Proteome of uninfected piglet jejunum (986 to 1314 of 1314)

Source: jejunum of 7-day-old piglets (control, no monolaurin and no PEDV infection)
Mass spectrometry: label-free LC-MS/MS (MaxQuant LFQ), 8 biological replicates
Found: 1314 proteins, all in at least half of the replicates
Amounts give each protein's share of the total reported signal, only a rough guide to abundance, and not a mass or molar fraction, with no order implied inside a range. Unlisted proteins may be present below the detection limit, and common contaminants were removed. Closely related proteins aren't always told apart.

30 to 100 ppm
gene_name,description
ACADSB,"Short/branched chain specific acyl-CoA dehydrogenase, mitochondrial"
ACY1,Aminoacylase-1
ADD1,Alpha-adducin
AFP,Alpha-fetoprotein
AGPAT2,1-acyl-sn-glycerol-3-phosphate acyltransferase
AK1,Adenylate kinase isoenzyme 1
AKAP12,A-kinase anchoring protein 12
APMAP,Adipocyte plasma membrane-associated protein
APOH,Beta-2-glycoprotein 1
APRT,adenine phosphoribosyltransferase
ARFGEF1,ADP ribosylation factor guanine nucleotide exchange factor 1
ARMC10,Armadillo repeat containing 10
ASL,Argininosuccinate lyase
ATL2,Atlastin GTPase 2
ATP6V1H,V-type proton ATPase subunit H
BLVRA,Biliverdin reductase A
BLVRB,Flavin reductase (NADPH)
BPHL,Biphenyl hydrolase like
BZW1,Basic leucine zipper and W2 domains 1
CBX5,Chromobox 5
CDHR5,Cadherin-related family member 5
CFH,Complement factor H
CHD4,Chromodomain-helicase-DNA-binding protein 4
CLCA1,Calcium-activated chloride channel regulator 1
CLTA,Clathrin light chain
CLTB,Clathrin light chain
CNN3,Calponin
COLGALT1,procollagen galactosyltransferase
COPS2,COP9 signalosome complex subunit 2
COPS5,COP9 signalosome complex subunit 5
CPOX,"Oxygen-dependent coproporphyrinogen-III oxidase, mitochondrial"
CRAT,Carnitine O-acetyltransferase
CSDE1,Cold shock domain-containing protein E1
CSK,Tyrosine-protein kinase
CYP2C42,Cytochrome P450 2C42
CZIB,CXXC motif containing zinc binding protein
DCXR,L-xylulose reductase
DDAH1,Dimethylarginine dimethylaminohydrolase 1
DDC,Aromatic-L-amino-acid decarboxylase
DDX19B,RNA helicase
DDX5,Probable ATP-dependent RNA helicase DDX5
DECR1,"2,4-dienoyl-CoA reductase [(3E)-enoyl-CoA-producing], mitochondrial"
DHRS4,Dehydrogenase/reductase SDR family member 4
DIAPH1,Diaphanous related formin 1
DMBT1,Scavenger receptor cysteine-rich domain-containing protein DMBT1
DRG1,Developmentally-regulated GTP-binding protein 1
DYNC1I2,Cytoplasmic dynein 1 intermediate chain 2
DYNC1LI2,Dynein light intermediate chain
ECI2,Enoyl-CoA delta isomerase 2
EIF3J,Eukaryotic translation initiation factor 3 subunit J
EIF4H,Eukaryotic translation initiation factor 4H
ELOB,Elongin-B
EPN1,Epsin 1
ERAP2,Aminopeptidase
ERLIN2,Erlin
ESYT2,Extended synaptotagmin-2
ETFDH,Electron transfer flavoprotein-ubiquinone oxidoreductase
FAAH,Fatty-acid amide hydrolase 1
FAH,Fumarylacetoacetase
FAM120A,Family with sequence similarity 120 member A
FAM98B,Family with sequence similarity 98 member B
FUS,RNA-binding protein FUS
GFM1,"Elongation factor G, mitochondrial"
GFUS,GDP-L-fucose synthase
GLG1,Golgi apparatus protein 1
GLOD5,Glyoxalase domain-containing protein 5
GMFB,Glia maturation factor
GMPPB,Mannose-1-phosphate guanylyltransferase catalytic subunit beta
GMPR,GMP reductase
GNAS,Guanine nucleotide-binding protein G(s) subunit alpha
GNB4,G protein subunit beta 4
GNPDA1,Glucosamine-6-phosphate isomerase
GNS,N-acetylglucosamine-6-sulfatase
GUCY1B1,Guanylate cyclase soluble subunit beta-1
H6PD,GDH/6PGL endoplasmic bifunctional protein
HDAC1,Histone deacetylase 1
HERC6,Putative E3 ubiquitin-protein ligase HERC6 isoform 2
HMGB3,High mobility group protein B3
HNRNPH3,Heteroous nuclear ribonucleoprotein H3
HPCAL1,Hippocalcin-like protein 1
HSD17B2,Estradiol 17-beta-dehydrogenase 2
HTATIP2,Protein HTATIP2
I3LFU3,Uncharacterized protein
IARS1,"Isoleucine--tRNA ligase, cytoplasmic"
IGF2BP3,Insulin like growth factor 2 mRNA binding protein 3
ITGA1,Integrin alpha-1
ITGA5,Integrin alpha-5
Jup,Junction plakoglobin
KIF13B,Kinesin-like protein
LGALS3BP,Galectin-3-binding protein
LOC100624788,UDP-glucuronosyltransferase
LOC100626015,Uncharacterized protein
LOC110258323,Protein S100
LOC110261008,17beta-estradiol 17-dehydrogenase
LRRC47,Leucine-rich repeat-containing protein 47
LYPLA1,Acyl-protein thioesterase 1
MAGT1,Dolichyl-diphosphooligosaccharide--protein glycosyltransferase subunit MAGT1
MAP2K2,Dual specificity mitogen-activated protein kinase kinase 2
MAT2B,Methionine adenosyltransferase 2 subunit beta
MCM4,DNA replication licensing factor MCM4
MCM6,DNA replication licensing factor MCM6
MESD,LRP chaperone MESD
MX2,Interferon-induced GTP-binding protein Mx2
MYBBP1A,MYB binding protein 1a
MYDGF,Myeloid derived growth factor
NAXD,ATP-dependent (S)-NAD(P)H-hydrate dehydratase
NCLN,Nicalin
NPG2/NPG5/NPG4/…,Protegrin-2
NPL,N-acetylneuraminate lyase
NPTN,Neuroplastin
NRAS,GTPase NRas
NSFL1C,NSFL1 cofactor p47
NSUN2,tRNA (cytosine(34)-C(5))-methyltransferase
OLFM4,Olfactomedin 4
OPA1,"Dynamin-like GTPase OPA1, mitochondrial"
OXSR1,Serine/threonine-protein kinase OSR1
PARP1,Poly [ADP-ribose] polymerase
PCYT1A,choline-phosphate cytidylyltransferase
PDCD6,Programmed cell death protein 6
PDE5A,Phosphodiesterase
PDLIM5,PDZ and LIM domain 5
PEA15,Astrocytic phosphoprotein PEA-15
PFDN2,Prefoldin subunit 2
PHPT1,14 kDa phosphohistidine phosphatase
PIGR,Polymeric immunoglobulin receptor
PLG,Plasminogen
PPP1R12B,Protein phosphatase 1 regulatory subunit
PPP5C,Serine/threonine-protein phosphatase
PRKAR1A,cAMP-dependent protein kinase type I-alpha regulatory subunit
PRKCD,Protein kinase C delta type
PSMB7,Proteasome subunit beta type-7
PSMD14,26S proteasome non-ATPase regulatory subunit 14
PSMD4,26S proteasome non-ATPase regulatory subunit 4
PSMD6,26S proteasome non-ATPase regulatory subunit 6
PSMD9,26S proteasome non-ATPase regulatory subunit 9
PTMAPE=1SV=1,Prothymosin alpha
PYGB,"Alpha-1,4 glucan phosphorylase"
PZP,Pregnancy zone protein
RALY,RALY heteroous nuclear ribonucleoprotein
RANGAP1,Ran GTPase activating protein 1
RBM47,RNA-binding protein 47
RDH11,NADP-retinol dehydrogenase
RDX,Radixin
RO60,RNA-binding protein RO60
RPA2,Replication protein A 32 kDa subunit
RPS29,Small ribosomal subunit protein uS14
RPS6KA3,Ribosomal protein S6 kinase
RTN1,Reticulon
RUVBL1,RuvB-like helicase
SACM1L,Phosphatidylinositol-3-phosphatase SAC1
SAE1,SUMO-activating enzyme subunit 1
SAMHD1,Deoxynucleoside triphosphate triphosphohydrolase SAMHD1
SCFD1,Sec1 family domain-containing protein 1
SEC23B,Protein transport protein SEC23
SEC24A,Protein transport protein Sec24A isoform 1
SERBP1,Plasminogen activator inhibitor 1 RNA-binding protein isoform 1
SHMT2,Serine hydroxymethyltransferase
SLC1A1,Amino acid transporter
SMPDL3B,Acid sphingomyelinase-like phosphodiesterase
SMTN,Smoothelin
SNAP23,Synaptosomal-associated protein
SNRNP70,U1 small nuclear ribonucleoprotein 70 kDa
SNX1,Sorting nexin-1
SNX3,Sorting nexin 3
SNX5,Sorting nexin
SPCS1,Signal peptidase complex subunit 1
SPCS2,Signal peptidase complex subunit 2
SPINK1,Serine protease inhibitor Kazal-type 1
SRSF6,Serine and arginine rich splicing factor 6
STT3B,Dolichyl-diphosphooligosaccharide--protein glycosyltransferase subunit STT3B
SUMO2/SUMO4,Small ubiquitin-related modifier 2
SYNPO2,Synaptopodin-2
TBCD,Tubulin-specific chaperone D
TM9SF2,Transmembrane 9 superfamily member
TMOD3,Tropomodulin 3
TMX1,Thioredoxin-related transmembrane protein 1
TPD52L2,TPD52 like 2
TSFM,"Elongation factor Ts, mitochondrial"
TTLL12,Tubulin tyrosine ligase like 12
UBA2,SUMO-activating enzyme subunit 2
UBQLN1,Ubiquilin 1
UCHL3,Ubiquitin carboxyl-terminal hydrolase isozyme L3
UPF1,Regulator of nonsense transcripts 1
UPP1,Uridine phosphorylase
UQCRFS1,"Ubiquinol-cytochrome c reductase, Rieske iron-sulfur polypeptide 1"
USH1C,Harmonin
USP14,Ubiquitin carboxyl-terminal hydrolase
USP7,Ubiquitin carboxyl-terminal hydrolase 7
USP9X,ubiquitinyl hydrolase 1
VAPA,Vesicle-associated membrane protein-associated protein A
VARS1,Valine--tRNA ligase
VPS25,Vacuolar protein-sorting-associated protein 25
VPS29,Vacuolar protein sorting-associated protein 29
ZNF207,Zinc finger protein 207

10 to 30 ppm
gene,protein
A0A286ZT61,Mucin-2
ADK,Adenosine kinase
AGMAT,"Guanidino acid hydrolase, mitochondrial"
AIFM1,"Apoptosis-inducing factor 1, mitochondrial"
ANKFY1,Rabankyrin-5
AP1M2,AP-1 complex subunit mu-2
AP3B1,AP-3 complex subunit beta
ATL3,Atlastin GTPase 3
ATP6V0D1,V-type proton ATPase subunit
ATP6V1C1,V-type proton ATPase subunit C
ATP6V1D,V-type proton ATPase subunit D
BASP1,Brain abundant membrane attached signal protein 1
BDH1,"D-beta-hydroxybutyrate dehydrogenase, mitochondrial"
BRI3BP,BRI3 binding protein
C4BPA,Complement component 4 binding protein alpha
C5,Complement C5
CARMIL1,Capping protein regulator and myosin 1 linker 1
CASK,Peripheral plasma membrane protein CASK
CASP10,Caspase 10
CISD1PE=2SV=1,CDGSH iron sulfur domain 1
CLIC5,Chloride intracellular channel protein
CPNE1,Copine-1
CTTN,Src substrate cortactin
CYP2D25,Vitamin D(3) 25-hydroxylase
DCTN3,Dynactin subunit 3
DGAT1,O-acyltransferase
DLG1,Disks large homolog 1
DPYD,Dihydropyrimidine dehydrogenase [NADP(+)]
DSP,Desmoplakin
EIF2A,Eukaryotic translation initiation factor 2A
EMILIN1,EMILIN-1
EML2,EMAP like 2
ENOSF1,Mitochondrial enolase superfamily member 1
EPB41L2,Protein 4.1
FABP4,"Fatty acid-binding protein, adipocyte"
FAHD1,"Oxaloacetate tautomerase FAHD1, mitochondrial"
FUCA1,Alpha-L-fucosidase
GAA,Lysosomal alpha-glucosidase
GBA2,Non-lysosomal glucosylceramidase
GBE1,"1,4-alpha-glucan-branching enzyme"
GBP2,"Guanylate binding protein 2, interferon-inducible"
GCLC,Glutamate--cysteine ligase
GLA,Alpha-galactosidase
GRB2,Growth factor receptor-bound protein 2
HAAO,"3-hydroxyanthranilate 3,4-dioxygenase"
HMOX2,Heme oxygenase 1
IMMT,MICOS complex subunit MIC60
IMPA1,Inositol monophosphatase 1
IPO9,Importin 9
ITIH3,Inter-alpha-trypsin inhibitor heavy chain H3
JCHAIN,Joining chain of multimeric IgA and IgM
KLC1,Kinesin light chain
KLC4,Kinesin light chain
KPNA3,Importin subunit alpha
LAMB1,Laminin subunit beta-1
LDHD,D-lactate dehydrogenase (cytochrome)
LMOD1,Leiomodin-1
LOC110255185,C-type lectin domain-containing protein
LRBA,LPS responsive beige-like anchor protein
LRPAP1,Alpha-2-macroglobulin receptor-associated protein
LZIC,Protein LZIC
MAN2A1,"mannosyl-oligosaccharide 1,3-1,6-alpha-mannosidase"
MCAM,Cell surface glycoprotein MUC18
MCM5,DNA replication licensing factor MCM5
MGAM,Maltase-glucoamylase
MOGAT2,Acyltransferase
MTA2,Metastasis associated 1 family member 2
MTERF3,Cytochrome b-c1 complex subunit 7
NAALADL1,Aminopeptidase NAALADL1
NDUFA5,NADH dehydrogenase [ubiquinone] 1 alpha subcomplex subunit 5
NID1,Nidogen 1
NQO2,N-ribosyldihydronicotinamide:quinone dehydrogenase 2
NUB1,NEDD8 ultimate buster 1
PAFAH1B3,Platelet-activating factor acetylhydrolase IB subunit alpha1
PM20D2,Xaa-Arg dipeptidase
POR,NADPH--cytochrome P450 reductase
PPIC,Peptidyl-prolyl cis-trans isomerase
PPME1,Protein phosphatase methylesterase 1
PRPF8,Pre-mRNA-processing-splicing factor 8
PSMD8,26S proteasome non-ATPase regulatory subunit 8
PSPH,Phosphoserine phosphatase
PTPN11,protein-tyrosine-phosphatase
PYCR1,Pyrroline-5-carboxylate reductase
Q29126,Protein WAP-3
RAB18,Ras-related protein Rab-18
RBM4B,RNA-binding protein 4B
RELCH,RAB11-binding protein RELCH
RIMOC1,RAB7A interacting MON1-CCZ1 complex subunit 1
RNASET2,Ribonuclease T2
RNF114,E3 ubiquitin-protein ligase RNF114
RRAGA,Ras-related GTP-binding protein
RRAS2,RAS related 2
RRM1,Ribonucleoside-diphosphate reductase
RTN4,Reticulon
SAFB,Scaffold attachment factor B
SEC11C,Signal peptidase complex catalytic subunit SEC11
SEPTIN8,Septin 8
SERPINA1,Alpha-1-antitrypsin
SERPINF1,Pigment epithelium-derived factor
SH3GLB2,Endophilin-B2
SLA-DQBPE=1SV=1,"SLA class II histocompatibility antigen, DQ haplotype C beta chain"
SLC25A1,"Tricarboxylate transport protein, mitochondrial"
SLC25A11,Mitochondrial 2-oxoglutarate/malate carrier protein
SLC25A13,Solute carrier family 25 member 13
SNRPD2,Small nuclear ribonucleoprotein Sm D2
SRSF10,Serine/arginine-rich splicing factor 10
SSR1,Translocon-associated protein subunit alpha
STK4,Serine/threonine-protein kinase 4
STXBP1,Syntaxin-binding protein 1
TBCB,Tubulin-folding cofactor B
TM9SF4,Transmembrane 9 superfamily member
TOLLIP,Toll-interacting protein
TPK1,Thiamine pyrophosphokinase
TTC38,Tetratricopeptide repeat protein 38
UBAP2L,Ubiquitin associated protein 2 like
UBR4,Ubiquitin protein ligase E3 component n-recognin 4
UFL1,E3 UFM1-protein ligase 1
UNC45A,Unc-45 myosin chaperone A
VTA1,Vacuolar protein sorting-associated protein VTA1 homolog
XPOT,Exportin-T

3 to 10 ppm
symbol,description
ACAD8,short-chain 2-methylacyl-CoA dehydrogenase
ADPRS,ADP-ribosylhydrolase ARH3
ATP5IF1,"ATPase inhibitor, mitochondrial"
CARS1,"Cysteine--tRNA ligase, cytoplasmic"
CUL2,Cullin 2
DAB2,DAB adaptor protein 2
EPHX2,Bifunctional epoxide hydrolase 2
FBLN1,Fibulin-1
GPS1,COP9 signalosome complex subunit 1
ISYNA1,Inositol-3-phosphate synthase 1
NTAN1,Protein N-terminal asparagine amidohydrolase
RAB27A,Ras-related protein Rab-27A
SLA-DQA1PE=4SV=1,"SLA class II histocompatibility antigen, DQ haplotype C alpha chain"
STXBP3,Syntaxin binding protein 3
TMEM43,Transmembrane protein 43